## PLEC (Plectin) in Equus caballus

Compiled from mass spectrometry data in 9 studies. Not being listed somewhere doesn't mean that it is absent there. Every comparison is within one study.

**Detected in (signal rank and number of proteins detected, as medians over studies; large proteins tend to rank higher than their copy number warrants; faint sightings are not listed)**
myofibroblasts  rank 6 of 3200 (1 study)
dental pulp  rank 53 of 880 (1 study)
deep digital flexor tendon  rank 140 of 3900 (1 study)
superficial digital flexor tendon  rank 150 of 4600 (1 study)
common digital extensor tendon  rank 150 of 3800 (1 study)
right ventricle  rank 300 of 4600 (1 study)
articular cartilage  rank 410 of 3000 (1 study)
synovial fluid  rank 200 of 670 (1 study)
left ventricle  rank 600 of 3600 (2 studies, 330 to 880)
right atrium  rank 680 of 3900 (2 studies, 310 to 1000)
left atrium  rank 790 of 3100 (3 studies, 300 to 930)

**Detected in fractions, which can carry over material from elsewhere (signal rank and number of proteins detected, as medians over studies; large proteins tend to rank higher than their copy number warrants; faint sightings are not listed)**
superficial digital flexor tendon, interfascicular matrix  rank 12 of 370 (1 study)
myofibroblasts, culture medium  rank 45 of 610 (1 study)
co-culture, culture medium  rank 56 of 600 (1 study)